**LOC100794849 Phospholipase D, Glycine max**

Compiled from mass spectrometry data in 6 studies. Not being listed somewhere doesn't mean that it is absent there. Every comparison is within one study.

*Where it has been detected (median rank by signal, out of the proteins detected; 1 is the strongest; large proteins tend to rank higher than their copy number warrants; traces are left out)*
root: #920 of 5500 (1 study)
seed: #1300 of 3500 (1 study)
leaf: #1700 of 4500 (2 studies, 220 to 3200)
radicle: #1700 of 3100 (1 study)
alternative protein food: #2400 of 4300 (1 study)